Oryctolagus cuniculus YWHAQ 14-3-3 protein theta

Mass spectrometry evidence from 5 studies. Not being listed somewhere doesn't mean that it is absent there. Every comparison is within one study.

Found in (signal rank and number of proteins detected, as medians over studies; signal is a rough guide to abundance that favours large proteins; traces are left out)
- seminal plasma | rank 240 of 460 (1 study)
- liver | rank 460 of 800 (2 studies, 430 to 480)
- heart left ventricle | rank 1500 of 4300 (1 study)

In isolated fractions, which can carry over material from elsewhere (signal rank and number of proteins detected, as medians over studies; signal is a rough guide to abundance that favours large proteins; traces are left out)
- brain, extracellular vesicles | rank 65 of 1600 (1 study)
- sperm, membranes | rank 120 of 680 (1 study)